**Equus caballus FSTL1 Follistatin-related protein 1 [A0A3Q2H4E8]**

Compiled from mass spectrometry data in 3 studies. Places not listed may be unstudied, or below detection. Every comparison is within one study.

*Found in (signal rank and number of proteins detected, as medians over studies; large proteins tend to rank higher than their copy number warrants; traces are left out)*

- synovial fluid [no. 330 of 670 (1 study)]
- myofibroblasts [no. 1300 of 3200 (1 study)]
- common digital extensor tendon [no. 1600 of 3800 (1 study)]
- superficial digital flexor tendon [no. 2100 of 4600 (1 study)]
- deep digital flexor tendon [no. 2500 of 3900 (1 study)]

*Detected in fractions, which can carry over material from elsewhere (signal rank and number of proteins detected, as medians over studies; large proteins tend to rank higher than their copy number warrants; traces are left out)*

- co-culture, culture medium [no. 88 of 600 (1 study)]

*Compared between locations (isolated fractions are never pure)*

- Equus caballus; deep digital flexor tendon vs common digital extensor tendon: 1.7x lower (n=19)